## Q41741, Eukaryotic initiation factor 4A in Zea mays

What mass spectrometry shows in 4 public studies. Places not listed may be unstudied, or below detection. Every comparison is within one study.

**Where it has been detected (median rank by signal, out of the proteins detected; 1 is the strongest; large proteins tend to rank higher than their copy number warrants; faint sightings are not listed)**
* root (Zea mays with Herbaspirillum seropedicae) — #86 of 1000 (1 study)
* embryo — #230 of 1700 (1 study)
* callus — #580 of 1400 (1 study)
* root — #750 of 1600 (2 studies, 130 to 1400)

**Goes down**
* callus induced from immature embryo (one month) vs immature embryo — callus induced in culture from immature zygotic embryos of maize Tuxpeño VS-535 vs immature zygotic embryos of maize Tuxpeño VS-535 — 2.2-fold (n=3)
* callus induced from mature embryo (one month) vs mature embryo — callus induced in culture from mature zygotic embryos of maize Tuxpeño VS-535 vs mature zygotic embryos of maize Tuxpeño VS-535 — 2.7-fold (n=3)